## DNAL1 Dynein axonemal light chain 1 in Sus scrofa

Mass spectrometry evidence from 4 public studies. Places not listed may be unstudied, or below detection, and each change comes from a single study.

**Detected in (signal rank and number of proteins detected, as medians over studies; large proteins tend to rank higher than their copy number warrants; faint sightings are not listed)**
• sperm | no. 350 of 1500 (2 studies, 310 to 390)
• sperm | no. 500 of 1700 (1 study)
• cerebral cortex | no. 2300 of 4600 (1 study)
• caudate nucleus | no. 3000 of 5100 (1 study)